**Canis lupus CFH (Uncharacterized protein) [E2RK21]**

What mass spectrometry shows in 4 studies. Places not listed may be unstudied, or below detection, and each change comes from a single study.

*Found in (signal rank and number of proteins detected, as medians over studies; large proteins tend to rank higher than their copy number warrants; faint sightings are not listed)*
* blood plasma: no. 23 of 220 (1 study)
* cerebrospinal fluid: no. 50 of 1000 (1 study)
* mammary tumor: no. 240 of 2000 (1 study)

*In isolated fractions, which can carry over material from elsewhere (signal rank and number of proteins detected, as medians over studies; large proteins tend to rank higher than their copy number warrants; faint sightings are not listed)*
* blood serum, depleted of abundant proteins: no. 8 of 370 (1 study)
* cerebrospinal fluid, SEC fraction 5: no. 35 of 1200 (1 study)
* cerebrospinal fluid, extracellular vesicles: no. 46 of 1300 (1 study)
* cerebrospinal fluid, depleted of abundant proteins: no. 43 of 1100 (1 study)
* cerebrospinal fluid, SEC fraction 4: no. 47 of 1100 (1 study)